**Orotidylic acid**

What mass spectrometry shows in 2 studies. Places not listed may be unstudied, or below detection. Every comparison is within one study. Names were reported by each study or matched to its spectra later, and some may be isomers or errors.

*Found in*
- cultured cells (Saccharomyces cerevisiae)	2 studies

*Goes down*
- SAM1 SAM2 double-knockout Saccharomyces cerevisiae cells (CEN.PK); 6 h after SAM withdrawal vs 0 h: 1.9x (n=3)
- SAM1 SAM2 double-knockout Saccharomyces cerevisiae cells (CEN.PK); 15 h after SAM withdrawal vs 0 h: 1.9x (n=3)